# PIP2-1, Aquaporin PIP2-1 in Arabidopsis thaliana [P43286]

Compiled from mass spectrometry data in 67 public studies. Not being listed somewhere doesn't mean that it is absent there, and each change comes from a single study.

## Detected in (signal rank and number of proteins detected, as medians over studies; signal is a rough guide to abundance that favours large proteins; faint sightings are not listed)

  root	no. 180 of 4800 (7 studies, 67 to 1900)
  shoot	no. 250 of 4400 (5 studies, 92 to 1300)
  rosette	no. 240 of 3100 (4 studies, 130 to 1600)
  leaf trichomes	no. 140 of 940 (1 study)
  whole plant	no. 440 of 4600 (5 studies, 160 to 1100)
  seedling	no. 400 of 3800 (15 studies, middle half 280 to 870)
  leaf	no. 400 of 2500 (15 studies, middle half 190 to 620)
  seedling (Arabidopsis thaliana with Actinacidiphila bryophytorum)	no. 500 of 2400 (1 study)
  seedling (Arabidopsis thaliana with Actinacidiphila cocklensis)	no. 510 of 2400 (1 study)
  leaf epidermis (Arabidopsis thaliana with Fusarium graminearum)	no. 650 of 3600 (1 study)
  leaf epidermis	no. 730 of 3700 (1 study)
  seed	no. 3200 of 7800 (1 study)
  cell suspension culture	no. 3100 of 4800 (1 study)

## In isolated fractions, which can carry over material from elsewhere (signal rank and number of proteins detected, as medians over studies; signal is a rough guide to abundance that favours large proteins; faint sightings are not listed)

  leaf, Golgi apparatus	no. 25 of 730 (1 study)
  root, plasma membrane	no. 77 of 4800 (1 study)
  leaf, lipid droplets	no. 17 of 140 (1 study)
  leaf, membranes	no. 66 of 2000 (2 studies, 51 to 81)
  leaf, endogenous peptides	no. 27 of 180 (1 study)
  leaf nuclei, nuclear extract	no. 86 of 1600 (1 study)
  inflorescence, nuclei-enriched extract	no. 170 of 3200 (1 study)
  leaf, thylakoid membranes	no. 320 of 2000 (1 study)
  hypocotyl, membranes	no. 220 of 910 (1 study)
  shoot, thylakoids	no. 460 of 2600 (1 study)
  chloroplasts	no. 570 of 3700 (1 study)
  leaf apoplast, apoplastic fluid (Arabidopsis thaliana with Albugo laibachii)	no. 500 of 2000 (1 study)
  leaf apoplast, apoplastic fluid	no. 520 of 1800 (1 study)
  leaf, cell wall	no. 640 of 2300 (1 study)

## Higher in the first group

  YFP-AFP2 overexpression vs dwa1 dwa2 double mutant, both in dwa1 dwa2 background, in dry seeds of Arabidopsis thaliana: quantified only in YFP-AFP2 dwa1 dwa2 (n=3)
  10 mM KNO3 vs 1 mM KNO3, in Col-0 wild type, in roots of 11-day-old Arabidopsis thaliana seedlings: 2.5x (n=4)
  10 mM KNO3 vs 1 mM KNO3, in anac mutant, in roots of 11-day-old Arabidopsis thaliana seedlings: 1.5x (n=3)
  carbon starvation vs control with carbon, in Arabidopsis thaliana Col-0 plants: 2.3x (n=4)
  carbon starvation vs control with carbon, in atg5 knockout, in Arabidopsis thaliana plants: 1.6x (n=4)
  carbon starvation vs control with carbon, in atg7 knockout, in Arabidopsis thaliana plants: 1.9x (n=4)
  carbon starvation vs control with carbon, in atg8 nine-gene mutant, in Arabidopsis thaliana plants: 2.3x (n=4)

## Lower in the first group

  amiNAA10 knockdown vs wild type, in leaves of Arabidopsis thaliana: 1.9x (n=3)
  pNHP1 line vs wild type, in leaves of 28-day-old Arabidopsis thaliana plants: 2.9x (n=3)
  pNHP2 line vs wild type, in leaves of 28-day-old Arabidopsis thaliana plants: 3.2x (n=3)
  proUBQ10::sfGFP-MfnG (OMY-producing) vs wild type, in roots of 14-day-old Arabidopsis thaliana seedlings grown on MS Gelzan plates: 1.7x (n=3)
  imbibed (48 h) vs after-ripened seeds, monosomal fraction, in seeds of Arabidopsis thaliana accession Cvi-0: 4.5x (n=3)
  Cvi-0 vs Col-0, imbibed seeds, monosomal fraction, in seeds of Arabidopsis thaliana accession Cvi-0 vs seeds of Arabidopsis thaliana accession Col-0: 3x (n=3)
  Cvi-0 vs Col-0, imbibed seeds, polysomal fraction, in seeds of Arabidopsis thaliana accession Cvi-0 vs seeds of Arabidopsis thaliana accession Col-0: 3.6x (n=3)
  lincomycin vs untreated, in Col-0, in 6-day-old Arabidopsis thaliana Col-0 seedlings: 1.6x (n=3)
  lincomycin vs untreated, in gun1-102 mutant, in 6-day-old Arabidopsis thaliana gun1-102 mutant seedlings: 2x (n=3)
  var1-1 mutant vs wild type, under cold stress at 12 °C, in whole Arabidopsis thaliana plants: 2.8x (n=3)
  proUBQ10::sfGFP-MfnG (OMY-producing) vs wild type, in shoots of 14-day-old Arabidopsis thaliana seedlings grown on MS Gelzan plates: 1.9x (n=3)
  nitrogen starvation vs control with nitrogen, in atg5 knockout, in Arabidopsis thaliana plants: 1.9x (n=4)
  nitrogen starvation vs control with nitrogen, in atg7 knockout, in Arabidopsis thaliana plants: 1.7x (n=4)

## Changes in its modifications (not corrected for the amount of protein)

  K276 ubiquitination (K-ε-GG) (P43286): dexamethasone (10 µM, 6 h, VND7 induction) vs mock, in VND7-VP16-GR line, in 10-day-old Arabidopsis thaliana seedlings: quantified only in VND7 mock (n=4)